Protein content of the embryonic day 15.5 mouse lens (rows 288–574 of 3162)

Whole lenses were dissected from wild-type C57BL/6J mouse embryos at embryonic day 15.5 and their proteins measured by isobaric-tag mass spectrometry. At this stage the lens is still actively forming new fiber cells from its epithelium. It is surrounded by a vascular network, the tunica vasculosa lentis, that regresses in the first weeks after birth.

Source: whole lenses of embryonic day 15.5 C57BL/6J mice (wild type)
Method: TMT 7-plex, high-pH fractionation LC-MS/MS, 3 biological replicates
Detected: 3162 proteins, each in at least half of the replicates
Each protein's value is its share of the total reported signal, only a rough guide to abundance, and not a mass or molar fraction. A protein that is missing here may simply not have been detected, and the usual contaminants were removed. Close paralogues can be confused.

| rank | gene | protein id | protein name | amount (ppm) | detected in |
| --- | --- | --- | --- | --- | --- |
| 288 | Rpl18 | P35980 | Large ribosomal subunit protein eL18 | 360 | 3/3 |
| 289 | Anp32a | O35381 | Acidic leucine-rich nuclear phosphoprotein 32 family member A | 360 | 3/3 |
| 290 | Stmn1 | P54227 | Stathmin | 360 | 3/3 |
| 291 | Slc25a5 | P51881 | ADP/ATP translocase 2 | 360 | 3/3 |
| 292 | Psmc5/Psmc1/Psmc4 | P62196 | 26S proteasome regulatory subunit 8 | 360 | 3/3 |
| 293 | Pygl/Pygm/Pygb | Q9ET01 | Glycogen phosphorylase, liver form | 360 | 3/3 |
| 294 | Psma1 | Q9R1P4 | Proteasome subunit alpha type-1 | 360 | 3/3 |
| 295 | Gdi1/Gdi2 | P50396 | Rab GDP dissociation inhibitor alpha | 360 | 3/3 |
| 296 | Hyou1 | Q9JKR6 | Hypoxia up-regulated protein 1 | 350 | 3/3 |
| 297 | Mip | P51180 | Lens fiber major intrinsic protein | 350 | 3/3 |
| 298 | Ckap4 | Q8BMK4 | Cytoskeleton-associated protein 4 | 350 | 3/3 |
| 299 | P4ha1 | Q60715 | Prolyl 4-hydroxylase subunit alpha-1 | 350 | 3/3 |
| 300 | Atp1a1 | Q8VDN2 | Sodium/potassium-transporting ATPase subunit alpha-1 | 350 | 3/3 |
| 301 | Ptges3 | Q9R0Q7 | Prostaglandin E synthase 3 | 350 | 3/3 |
| 302 | Atp2a2 | O55143 | Sarcoplasmic/endoplasmic reticulum calcium ATPase 2 | 340 | 3/3 |
| 303 | Map4 | P27546 | Microtubule-associated protein 4 | 340 | 3/3 |
| 304 | Rpl14 | Q9CR57 | Large ribosomal subunit protein eL14 | 340 | 3/3 |
| 305 | Ganab | Q8BHN3 | Neutral alpha-glucosidase AB | 340 | 3/3 |
| 306 | Psmc3 | O88685 | 26S proteasome regulatory subunit 6A | 340 | 3/3 |
| 307 | Tjp1 | P39447 | Tight junction protein 1 | 340 | 3/3 |
| 308 | Psmc1 | P62192 | 26S proteasome regulatory subunit 4 | 330 | 3/3 |
| 309 | Yars1 | Q91WQ3 | Tyrosine--tRNA ligase, cytoplasmic | 330 | 3/3 |
| 310 | H1-3 | P43277 | Histone H1.3 | 330 | 3/3 |
| 311 | Eif3j2 | Q66JS6 | Eukaryotic translation initiation factor 3 subunit J-B | 330 | 3/3 |
| 312 | Rpl9 | P51410 | Large ribosomal subunit protein uL6 | 330 | 3/3 |
| 313 | Ranbp1 | P34022 | Ran-specific GTPase-activating protein | 330 | 3/3 |
| 314 | Eif4g1 | Q6NZJ6 | Eukaryotic translation initiation factor 4 gamma 1 | 330 | 3/3 |
| 315 | Vars1 | Q9Z1Q9 | Valine--tRNA ligase | 330 | 3/3 |
| 316 | Cs | Q9CZU6 | Citrate synthase, mitochondrial | 320 | 3/3 |
| 317 | Khsrp/Fubp1 | Q3U0V1 | Far upstream element-binding protein 2 | 320 | 3/3 |
| 318 | Lars1 | Q8BMJ2 | Leucine--tRNA ligase, cytoplasmic | 320 | 3/3 |
| 319 | Psmc2 | P46471 | 26S proteasome regulatory subunit 7 | 320 | 3/3 |
| 320 | Aars1 | Q8BGQ7 | Alanine--tRNA ligase, cytoplasmic | 320 | 3/3 |
| 321 | Eif3l | Q8QZY1 | Eukaryotic translation initiation factor 3 subunit L | 320 | 3/3 |
| 322 | Sfpq | Q8VIJ6 | Splicing factor, proline- and glutamine-rich | 320 | 3/3 |
| 323 | Blmh | Q8R016 | Bleomycin hydrolase | 320 | 3/3 |
| 324 | Elob | P62869 | Elongin-B | 320 | 3/3 |
| 325 | Slc25a3 | Q8VEM8 | Solute carrier family 25 member 3 | 320 | 3/3 |
| 326 | Fn3krp | Q8K274 | Ketosamine-3-kinase | 320 | 3/3 |
| 327 | Clta | O08585 | Clathrin light chain A | 320 | 3/3 |
| 328 | Prep | Q9QUR6 | Prolyl endopeptidase | 310 | 3/3 |
| 329 | Cap2 | Q9CYT6 | Adenylyl cyclase-associated protein 2 | 310 | 3/3 |
| 330 | Pgd | Q9DCD0 | 6-phosphogluconate dehydrogenase, decarboxylating | 310 | 3/3 |
| 331 | Ddx39b/Ddx39a | Q9Z1N5 | Spliceosome RNA helicase Ddx39b | 310 | 3/3 |
| 332 | Syncrip | Q7TMK9 | Heterogeneous nuclear ribonucleoprotein Q | 310 | 3/3 |
| 333 | Erp29 | P57759 | Endoplasmic reticulum resident protein 29 | 310 | 3/3 |
| 334 | Cse1l | Q9ERK4 | Exportin-2 | 310 | 3/3 |
| 335 | Rps17 | P63276 | Small ribosomal subunit protein eS17 | 310 | 3/3 |
| 336 | Txn | P10639 | Thioredoxin | 310 | 3/3 |
| 337 | Bcl2l13 | P59017 | Bcl-2-like protein 13 | 310 | 3/3 |
| 338 | Eif2s2 | Q99L45 | Eukaryotic translation initiation factor 2 subunit 2 | 310 | 3/3 |
| 339 | Gstm5/Gstm1/Gstm2/… | P48774 | Glutathione S-transferase Mu 5 | 310 | 3/3 |
| 340 | Dars1 | Q922B2 | Aspartate--tRNA ligase, cytoplasmic | 300 | 3/3 |
| 341 | Rac1 | P63001 | Ras-related C3 botulinum toxin substrate 1 | 300 | 3/3 |
| 342 | Rad23b/Rad23a | P54728 | UV excision repair protein RAD23 homolog B | 300 | 3/3 |
| 343 | Ap1b1/Ap2b1 | O35643 | AP-1 complex subunit beta-1 | 300 | 3/3 |
| 344 | Cycs | P62897 | Cytochrome c, somatic | 300 | 3/3 |
| 345 | Acly | Q91V92 | ATP-citrate synthase | 300 | 3/3 |
| 346 | Rps28 | P62858 | Small ribosomal subunit protein eS28 | 300 | 3/3 |
| 347 | Fubp1 | Q91WJ8 | Far upstream element-binding protein 1 | 300 | 3/3 |
| 348 | H1-0 | P10922 | Histone H1.0 | 300 | 3/3 |
| 349 | Ube2n | P61089 | Ubiquitin-conjugating enzyme E2 N | 290 | 3/3 |
| 350 | Hint1 | P70349 | Adenosine 5'-monophosphoramidase HINT1 | 290 | 3/3 |
| 351 | Slc2a1 | P17809 | Solute carrier family 2, facilitated glucose transporter member 1 | 290 | 3/3 |
| 352 | Rpl35 | Q6ZWV7 | Large ribosomal subunit protein uL29 | 290 | 3/3 |
| 353 | Psat1 | Q99K85 | Phosphoserine aminotransferase | 290 | 3/3 |
| 354 | Eif3b | Q8JZQ9 | Eukaryotic translation initiation factor 3 subunit B | 290 | 3/3 |
| 355 | Ppid/Ranbp2 | Q9CR16 | Peptidyl-prolyl cis-trans isomerase D | 290 | 3/3 |
| 356 | Psma4 | Q9R1P0 | Proteasome subunit alpha type-4 | 290 | 3/3 |
| 357 | Gart | Q64737 | Trifunctional purine biosynthetic protein adenosine-3 | 280 | 3/3 |
| 358 | Akr1b1 | P45376 | Aldo-keto reductase family 1 member B1 | 280 | 3/3 |
| 359 | Rps15 | P62843 | Small ribosomal subunit protein uS19 | 280 | 3/3 |
| 360 | Caprin1 | Q60865 | Caprin-1 | 280 | 3/3 |
| 361 | Npepps | Q11011 | Puromycin-sensitive aminopeptidase | 280 | 3/3 |
| 362 | Igf2bp1 | O88477 | Insulin-like growth factor 2 mRNA-binding protein 1 | 280 | 3/3 |
| 363 | Sars1 | P26638 | Serine--tRNA ligase, cytoplasmic | 280 | 3/3 |
| 364 | Pcbp1 | P60335 | Poly(rC)-binding protein 1 | 280 | 3/3 |
| 365 | Gars1 | Q9CZD3 | Glycine--tRNA ligase | 270 | 3/3 |
| 366 | Atic | Q9CWJ9 | Bifunctional purine biosynthesis protein ATIC | 270 | 3/3 |
| 367 | Psma7 | Q9Z2U0 | Proteasome subunit alpha type-7 | 270 | 3/3 |
| 368 | Fscn1 | Q61553 | Fascin | 270 | 3/3 |
| 369 | Glod4 | Q9CPV4 | Glyoxalase domain-containing protein 4 | 270 | 3/3 |
| 370 | Eno3 | P21550 | Beta-enolase | 270 | 3/3 |
| 371 | Pfkl | P12382 | ATP-dependent 6-phosphofructokinase, liver type | 270 | 3/3 |
| 372 | Eif5 | P59325 | Eukaryotic translation initiation factor 5 | 270 | 3/3 |
| 373 | H2bc26 | Q8CGP0 | Histone H2B type 3-B | 270 | 3/3 |
| 374 | Usp5 | P56399 | Ubiquitin carboxyl-terminal hydrolase 5 | 270 | 3/3 |
| 375 | Kif5b | Q61768 | Kinesin-1 heavy chain | 270 | 3/3 |
| 376 | Psmc4 | P54775 | 26S proteasome regulatory subunit 6B | 270 | 3/3 |
| 377 | Gcn1 | E9PVA8 | Stalled ribosome sensor GCN1 | 260 | 3/3 |
| 378 | Psmb5 | O55234 | Proteasome subunit beta type-5 | 260 | 3/3 |
| 379 | Map1b | P14873 | Microtubule-associated protein 1B | 260 | 3/3 |
| 380 | Cyrib | Q921M7 | CYFIP-related Rac1 interactor B | 260 | 3/3 |
| 381 | Iars1 | Q8BU30 | Isoleucine--tRNA ligase, cytoplasmic | 260 | 3/3 |
| 382 | Cfl2/Cfl1 | P45591 | Cofilin-2 | 260 | 3/3 |
| 383 | Ndufa4 | Q62425 | Cytochrome c oxidase subunit NDUFA4 | 260 | 3/3 |
| 384 | Vwa5a | Q99KC8 | von Willebrand factor A domain-containing protein 5A | 260 | 3/3 |
| 385 | Epb41l3/Epb41l2 | Q9WV92 | Band 4.1-like protein 3 | 260 | 3/3 |
| 386 | Gspt1 | Q8R050 | Eukaryotic peptide chain release factor GTP-binding subunit ERF3A | 260 | 3/3 |
| 387 | Cand2/Cand1 | Q6ZQ73 | Cullin-associated NEDD8-dissociated protein 2 | 260 | 3/3 |
| 388 | Rpl31 | P62900 | Large ribosomal subunit protein eL31 | 260 | 3/3 |
| 389 | Lmnb1 | P14733 | Lamin-B1 | 260 | 3/3 |
| 390 | Septin2 | P42208 | Septin-2 | 260 | 3/3 |
| 391 | Rpl32 | P62911 | Large ribosomal subunit protein eL32 | 260 | 3/3 |
| 392 | Tbcb | Q9D1E6 | Tubulin-folding cofactor B | 260 | 3/3 |
| 393 | Eif4b | Q8BGD9 | Eukaryotic translation initiation factor 4B | 250 | 3/3 |
| 394 | Psmd13 | Q9WVJ2 | 26S proteasome non-ATPase regulatory subunit 13 | 250 | 3/3 |
| 395 | Psma6 | Q9QUM9 | Proteasome subunit alpha type-6 | 250 | 3/3 |
| 396 | Hmga1 | P17095 | High mobility group protein HMG-I/HMG-Y | 250 | 3/3 |
| 397 | Atp5po | Q9DB20 | ATP synthase peripheral stalk subunit OSCP, mitochondrial | 250 | 3/3 |
| 398 | Rars1 | Q9D0I9 | Arginine--tRNA ligase, cytoplasmic | 250 | 3/3 |
| 399 | Ak2 | Q9WTP6 | Adenylate kinase 2, mitochondrial | 250 | 3/3 |
| 400 | Rpl30 | P62889 | Large ribosomal subunit protein eL30 | 250 | 3/3 |
| 401 | Myh10 | Q61879 | Myosin-10 | 240 | 3/3 |
| 402 | Psmd11 | Q8BG32 | 26S proteasome non-ATPase regulatory subunit 11 | 240 | 3/3 |
| 403 | Pakap | O54931 | PALM2-AKAP2 fusion protein | 240 | 3/3 |
| 404 | Psmd3 | P14685 | 26S proteasome non-ATPase regulatory subunit 3 | 240 | 3/3 |
| 405 | Pdcd6ip | Q9WU78 | Programmed cell death 6-interacting protein | 240 | 3/3 |
| 406 | Prmt1 | Q9JIF0 | Protein arginine N-methyltransferase 1 | 240 | 3/3 |
| 407 | Chmp4b | Q9D8B3 | Charged multivesicular body protein 4b | 240 | 3/3 |
| 408 | Btf3l4/Btf3 | Q9CQH7 | Transcription factor BTF3 homolog 4 | 240 | 3/3 |
| 409 | Psap | Q61207 | Prosaposin | 240 | 3/3 |
| 410 | Tpm3/Tpm1 | P21107 | Tropomyosin alpha-3 chain | 240 | 3/3 |
| 411 | Pdcd5 | P56812 | Programmed cell death protein 5 | 240 | 3/3 |
| 412 | Actc1 | P68033 | Actin, alpha cardiac muscle 1 | 240 | 2/3 |
| 413 | Rps23 | P62267 | Small ribosomal subunit protein uS12 | 240 | 3/3 |
| 414 | Hadh | Q61425 | Hydroxyacyl-coenzyme A dehydrogenase, mitochondrial | 230 | 3/3 |
| 415 | Lap3 | Q9CPY7 | Cytosol aminopeptidase | 230 | 3/3 |
| 416 | Rnh1 | Q91VI7 | Ribonuclease inhibitor | 230 | 3/3 |
| 417 | Copa | Q8CIE6 | Coatomer subunit alpha | 230 | 3/3 |
| 418 | Grifin | Q9D1U0 | Grifin | 230 | 3/3 |
| 419 | Ddx1 | Q91VR5 | ATP-dependent RNA helicase DDX1 | 230 | 3/3 |
| 420 | Cars1 | Q9ER72 | Cysteine--tRNA ligase, cytoplasmic | 230 | 3/3 |
| 421 | Dynll2 | Q9D0M5 | Dynein light chain 2, cytoplasmic | 230 | 3/3 |
| 422 | Fus | P56959 | RNA-binding protein FUS | 230 | 3/3 |
| 423 | Cdc42 | P60766 | Cell division control protein 42 homolog | 230 | 3/3 |
| 424 | Eif3h | Q91WK2 | Eukaryotic translation initiation factor 3 subunit H | 230 | 3/3 |
| 425 | Eif4g3/Eif4g1 | Q80XI3 | Eukaryotic translation initiation factor 4 gamma 3 | 230 | 3/3 |
| 426 | Snx1 | Q9WV80 | Sorting nexin-1 | 230 | 3/3 |
| 427 | Rbbp7/Rbbp4 | Q60973 | Histone-binding protein RBBP7 | 220 | 3/3 |
| 428 | Lrrc59 | Q922Q8 | Leucine-rich repeat-containing protein 59 | 220 | 3/3 |
| 429 | Hspb1 | P14602 | Heat shock protein beta-1 | 220 | 3/3 |
| 430 | Sub1 | P11031 | Activated RNA polymerase II transcriptional coactivator p15 | 220 | 3/3 |
| 431 | Nrcam | Q810U4 | Neuronal cell adhesion molecule | 220 | 3/3 |
| 432 | Marcks | P26645 | Myristoylated alanine-rich C-kinase substrate | 220 | 3/3 |
| 433 | Msn | P26041 | Moesin | 220 | 3/3 |
| 434 | Macf1 | Q9QXZ0 | Microtubule-actin cross-linking factor 1, isoforms 1/2/3/4 | 220 | 3/3 |
| 435 | Sec31a | Q3UPL0 | Protein transport protein Sec31A | 220 | 3/3 |
| 436 | Abce1 | P61222 | ATP-binding cassette sub-family E member 1 | 220 | 3/3 |
| 437 | Cbx3 | P23198 | Chromobox protein homolog 3 | 220 | 3/3 |
| 438 | Ube2v2/Ube2v1 | Q9D2M8 | Ubiquitin-conjugating enzyme E2 variant 2 | 220 | 3/3 |
| 439 | Rhoa/Rhoc | Q9QUI0 | Transforming protein RhoA | 220 | 3/3 |
| 440 | Pafah1b1 | P63005 | Platelet-activating factor acetylhydrolase IB subunit beta | 220 | 3/3 |
| 441 | Strap | Q9Z1Z2 | Serine-threonine kinase receptor-associated protein | 220 | 3/3 |
| 442 | Srsf1 | Q6PDM2 | Serine/arginine-rich splicing factor 1 | 210 | 3/3 |
| 443 | Adprh | P54923 | ADP-ribosylhydrolase ARH1 | 210 | 3/3 |
| 444 | Rpn1 | Q91YQ5 | Dolichyl-diphosphooligosaccharide--protein glycosyltransferase subunit 1 | 210 | 3/3 |
| 445 | Ola1 | Q9CZ30 | Obg-like ATPase 1 | 210 | 3/3 |
| 446 | Copb2 | O55029 | Coatomer subunit beta' | 210 | 3/3 |
| 447 | Ddx19a | Q61655 | ATP-dependent RNA helicase DDX19A | 210 | 3/3 |
| 448 | Atp5f1c/Tln1 | Q91VR2 | ATP synthase F(1) complex subunit gamma, mitochondrial | 210 | 3/3 |
| 449 | Psma3 | O70435 | Proteasome subunit alpha type-3 | 210 | 3/3 |
| 450 | Psmd12 | Q9D8W5 | 26S proteasome non-ATPase regulatory subunit 12 | 210 | 3/3 |
| 451 | Eif5b | Q05D44 | Eukaryotic translation initiation factor 5B | 210 | 3/3 |
| 452 | Rilpl1 | Q9JJC6 | RILP-like protein 1 | 210 | 3/3 |
| 453 | Otub1 | Q7TQI3 | Ubiquitin thioesterase OTUB1 | 210 | 3/3 |
| 454 | Csde1 | Q91W50 | Cold shock domain-containing protein E1 | 210 | 3/3 |
| 455 | Psmd6 | Q99JI4 | 26S proteasome non-ATPase regulatory subunit 6 | 210 | 3/3 |
| 456 | Pgls | Q9CQ60 | 6-phosphogluconolactonase | 210 | 3/3 |
| 457 | Myo1b | P46735 | Unconventional myosin-Ib | 210 | 3/3 |
| 458 | Txndc5 | Q91W90 | Thioredoxin domain-containing protein 5 | 200 | 3/3 |
| 459 | Hnrnpc | Q9Z204 | Heterogeneous nuclear ribonucleoproteins C1/C2 | 200 | 3/3 |
| 460 | Ube2l3 | P68037 | Ubiquitin-conjugating enzyme E2 L3 | 200 | 3/3 |
| 461 | Dbn1 | Q9QXS6 | Drebrin | 200 | 3/3 |
| 462 | Ddx17/Ddx5 | Q501J6 | Probable ATP-dependent RNA helicase DDX17 | 200 | 3/3 |
| 463 | Rplp1 | P47955 | Large ribosomal subunit protein P1 | 200 | 3/3 |
| 464 | Btf3 | Q64152 | Transcription factor BTF3 | 200 | 3/3 |
| 465 | Rpl37a | P61514 | Large ribosomal subunit protein eL43 | 200 | 3/3 |
| 466 | Ddah2 | Q99LD8 | Putative hydrolase DDAH2 | 200 | 3/3 |
| 467 | Atp6v1a | P50516 | V-type proton ATPase catalytic subunit A | 200 | 3/3 |
| 468 | Hnrnpl | Q8R081 | Heterogeneous nuclear ribonucleoprotein L | 200 | 3/3 |
| 469 | Mgarp | Q8VI64 | Protein MGARP | 200 | 3/3 |
| 470 | Pea15 | Q62048 | Astrocytic phosphoprotein PEA-15 | 200 | 3/3 |
| 471 | Prkar1a | Q9DBC7 | cAMP-dependent protein kinase type I-alpha regulatory subunit | 200 | 3/3 |
| 472 | Psma5 | Q9Z2U1 | Proteasome subunit alpha type-5 | 200 | 3/3 |
| 473 | Vapa | Q9WV55 | Vesicle-associated membrane protein-associated protein A | 200 | 3/3 |
| 474 | Edf1 | Q9JMG1 | Endothelial differentiation-related factor 1 | 200 | 3/3 |
| 475 | Rpl27a | P14115 | Large ribosomal subunit protein uL15 | 200 | 3/3 |
| 476 | Dctn2 | Q99KJ8 | Dynactin subunit 2 | 200 | 3/3 |
| 477 | Hdgf | P51859 | Hepatoma-derived growth factor | 200 | 3/3 |
| 478 | Cacybp | Q9CXW3 | Calcyclin-binding protein | 190 | 3/3 |
| 479 | Hadha | Q8BMS1 | Trifunctional enzyme subunit alpha, mitochondrial | 190 | 3/3 |
| 480 | Rpl38 | Q9JJI8 | Large ribosomal subunit protein eL38 | 190 | 3/3 |
| 481 | Psmc6 | P62334 | 26S proteasome regulatory subunit 10B | 190 | 3/3 |
| 482 | Ipo7 | Q9EPL8 | Importin-7 | 190 | 3/3 |
| 483 | Pcna | P17918 | Proliferating cell nuclear antigen | 190 | 3/3 |
| 484 | Anxa5 | P48036 | Annexin A5 | 190 | 3/3 |
| 485 | Skp1 | Q9WTX5 | S-phase kinase-associated protein 1 | 190 | 3/3 |
| 486 | Cul3 | Q9JLV5 | Cullin-3 | 190 | 3/3 |
| 487 | Prdx6 | O08709 | Peroxiredoxin-6 | 190 | 3/3 |
| 488 | Eif3e | P60229 | Eukaryotic translation initiation factor 3 subunit E | 190 | 3/3 |
| 489 | Dnaja1 | P63037 | DnaJ homolog subfamily A member 1 | 190 | 3/3 |
| 490 | Bpnt1 | Q9Z0S1 | 3'(2'),5'-bisphosphate nucleotidase 1 | 190 | 3/3 |
| 491 | Arpc1a | Q9R0Q6 | Actin-related protein 2/3 complex subunit 1A | 190 | 3/3 |
| 492 | Rtn4 | Q99P72 | Reticulon-4 | 190 | 3/3 |
| 493 | Nars1 | Q8BP47 | Asparagine--tRNA ligase, cytoplasmic | 190 | 3/3 |
| 494 | Hmga2 | P52927 | High mobility group protein HMGI-C | 190 | 3/3 |
| 495 | Lrpprc | Q6PB66 | Leucine-rich PPR motif-containing protein, mitochondrial | 180 | 3/3 |
| 496 | Usp9x | P70398 | Ubiquitin carboxyl-terminal hydrolase 9X | 180 | 3/3 |
| 497 | Ube2m | P61082 | NEDD8-conjugating enzyme Ubc12 | 180 | 3/3 |
| 498 | Fdps | Q920E5 | Farnesyl pyrophosphate synthase | 180 | 3/3 |
| 499 | Qars1 | Q8BML9 | Glutamine--tRNA ligase | 180 | 3/3 |
| 500 | Arl3 | Q9WUL7 | ADP-ribosylation factor-like protein 3 | 180 | 3/3 |
| 501 | Phpt1 | Q9DAK9 | 14 kDa phosphohistidine phosphatase | 180 | 3/3 |
| 502 | Thop1 | Q8C1A5 | Thimet oligopeptidase | 180 | 3/3 |
| 503 | Hsph1 | Q61699 | Heat shock protein 105 kDa | 180 | 3/3 |
| 504 | Cyb5r3 | Q9DCN2 | NADH-cytochrome b5 reductase 3 | 180 | 3/3 |
| 505 | Ahsa1 | Q8BK64 | Activator of 90 kDa heat shock protein ATPase homolog 1 | 180 | 3/3 |
| 506 | Dbi | P31786 | Acyl-CoA-binding protein | 180 | 3/3 |
| 507 | Synm | Q70IV5 | Synemin | 180 | 3/3 |
| 508 | Mthfd1l | Q3V3R1 | Monofunctional C1-tetrahydrofolate synthase, mitochondrial | 180 | 3/3 |
| 509 | Hnrnpf | Q9Z2X1 | Heterogeneous nuclear ribonucleoprotein F | 180 | 3/3 |
| 510 | Ywhab | Q9CQV8 | 14-3-3 protein beta/alpha | 180 | 3/3 |
| 511 | Kif1a/Kif1b/Kif1c | P33173 | Kinesin-like protein KIF1A | 180 | 3/3 |
| 512 | Ptma | P26350 | Prothymosin alpha | 180 | 3/3 |
| 513 | Rap1b | Q99JI6 | Ras-related protein Rap-1b | 180 | 3/3 |
| 514 | Atp5pb | Q9CQQ7 | ATP synthase peripheral stalk subunit b, mitochondrial | 180 | 3/3 |
| 515 | Actn1 | Q7TPR4 | Alpha-actinin-1 | 180 | 3/3 |
| 516 | S100a6 | P14069 | Protein S100-A6 | 180 | 3/3 |
| 517 | Glrx3 | Q9CQM9 | Glutaredoxin-3 | 180 | 3/3 |
| 518 | Ap2a2/Ap2a1 | P17427 | AP-2 complex subunit alpha-2 | 180 | 3/3 |
| 519 | Anxa2 | P07356 | Annexin A2 | 170 | 3/3 |
| 520 | Cbr1 | P48758 | Carbonyl reductase [NADPH] 1 | 170 | 3/3 |
| 521 | Cnn3 | Q9DAW9 | Calponin-3 | 170 | 3/3 |
| 522 | Impdh2 | P24547 | Inosine-5'-monophosphate dehydrogenase 2 | 170 | 3/3 |
| 523 | Psmd8 | Q9CX56 | 26S proteasome non-ATPase regulatory subunit 8 | 170 | 3/3 |
| 524 | Kars1 | Q99MN1 | Lysine--tRNA ligase | 170 | 3/3 |
| 525 | Rps14 | P62264 | Small ribosomal subunit protein uS11 | 170 | 3/3 |
| 526 | Prpf19 | Q99KP6 | Pre-mRNA-processing factor 19 | 170 | 3/3 |
| 527 | Tln2 | Q71LX4 | Talin-2 | 170 | 3/3 |
| 528 | Ctsd | P18242 | Cathepsin D | 170 | 3/3 |
| 529 | Actr3 | Q99JY9 | Actin-related protein 3 | 170 | 3/3 |
| 530 | Xpo1 | Q6P5F9 | Exportin-1 | 170 | 3/3 |
| 531 | Rtcb | Q99LF4 | RNA-splicing ligase RtcB homolog | 170 | 3/3 |
| 532 | Nes | Q6P5H2 | Nestin | 170 | 3/3 |
| 533 | Cops4 | O88544 | COP9 signalosome complex subunit 4 | 170 | 3/3 |
| 534 | Mtap | Q9CQ65 | S-methyl-5'-thioadenosine phosphorylase | 170 | 3/3 |
| 535 | Puf60 | Q3UEB3 | Poly(U)-binding-splicing factor PUF60 | 170 | 3/3 |
| 536 | Marcksl1 | P28667 | MARCKS-related protein | 170 | 3/3 |
| 537 | Idi1 | P58044 | Isopentenyl-diphosphate Delta-isomerase 1 | 170 | 3/3 |
| 538 | Dpp3 | Q99KK7 | Dipeptidyl peptidase 3 | 170 | 3/3 |
| 539 | Lta4h | P24527 | Leukotriene A-4 hydrolase | 170 | 3/3 |
| 540 | Cdc37 | Q61081 | Hsp90 co-chaperone Cdc37 | 160 | 3/3 |
| 541 | Vbp1 | P61759 | Prefoldin subunit 3 | 160 | 3/3 |
| 542 | Tufm | Q8BFR5 | Elongation factor Tu, mitochondrial | 160 | 3/3 |
| 543 | Mapk1 | P63085 | Mitogen-activated protein kinase 1 | 160 | 3/3 |
| 544 | Gnb1/Gnb2 | P62874 | Guanine nucleotide-binding protein G(I)/G(S)/G(T) subunit beta-1 | 160 | 3/3 |
| 545 | Eif3i | Q9QZD9 | Eukaryotic translation initiation factor 3 subunit I | 160 | 3/3 |
| 546 | Etf1 | Q8BWY3 | Eukaryotic peptide chain release factor subunit 1 | 160 | 3/3 |
| 547 | Ssb | P32067 | Lupus La protein homolog | 160 | 3/3 |
| 548 | Metap1 | Q8BP48 | Methionine aminopeptidase 1 | 160 | 3/3 |
| 549 | Psmb7 | P70195 | Proteasome subunit beta type-7 | 160 | 3/3 |
| 550 | Ogdh | Q60597 | 2-oxoglutarate dehydrogenase complex component E1 | 160 | 3/3 |
| 551 | Arf4/Arf3/Arf5 | P61750 | ADP-ribosylation factor 4 | 160 | 3/3 |
| 552 | Capzb | P47757 | F-actin-capping protein subunit beta | 160 | 3/3 |
| 553 | RTRAF | Q9CQE8 | RNA transcription, translation and transport factor protein | 160 | 3/3 |
| 554 | Tpp2 | Q64514 | Tripeptidyl-peptidase 2 | 160 | 3/3 |
| 555 | Dnm1l | Q8K1M6 | Dynamin-1-like protein | 160 | 3/3 |
| 556 | Fh | P97807 | Fumarate hydratase, mitochondrial | 160 | 3/3 |
| 557 | Herc4 | Q6PAV2 | Probable E3 ubiquitin-protein ligase HERC4 | 160 | 3/3 |
| 558 | Bcap31 | Q61335 | B-cell receptor-associated protein 31 | 160 | 3/3 |
| 559 | Ca2 | P00920 | Carbonic anhydrase 2 | 160 | 3/3 |
| 560 | Clic1 | Q9Z1Q5 | Chloride intracellular channel protein 1 | 150 | 3/3 |
| 561 | Farsb | Q9WUA2 | Phenylalanine--tRNA ligase beta subunit | 150 | 3/3 |
| 562 | Cox4i1 | P19783 | Cytochrome c oxidase subunit 4 isoform 1, mitochondrial | 150 | 3/3 |
| 563 | Psip1 | Q99JF8 | PC4 and SFRS1-interacting protein | 150 | 3/3 |
| 564 | Cdh2 | P15116 | Cadherin-2 | 150 | 3/3 |
| 565 | Lim2 | P56563 | Lens fiber membrane intrinsic protein | 150 | 3/3 |
| 566 | Esd | Q9R0P3 | S-formylglutathione hydrolase | 150 | 3/3 |
| 567 | Galnt2 | Q6PB93 | Polypeptide N-acetylgalactosaminyltransferase 2 | 150 | 3/3 |
| 568 | Eif4h | Q9WUK2 | Eukaryotic translation initiation factor 4H | 150 | 3/3 |
| 569 | Rpl22 | P67984 | Large ribosomal subunit protein eL22 | 150 | 3/3 |
| 570 | Fau | P62862 | Ubiquitin-like FUBI-ribosomal protein eS30 fusion protein | 150 | 3/3 |
| 571 | Srsf3 | P84104 | Serine/arginine-rich splicing factor 3 | 150 | 3/3 |
| 572 | Tppp3 | Q9CRB6 | Tubulin polymerization-promoting protein family member 3 | 150 | 3/3 |
| 573 | Hmgb3/Hmgb2 | O54879 | High mobility group protein B3 | 150 | 3/3 |
| 574 | Dst | Q91ZU6 | Dystonin | 140 | 3/3 |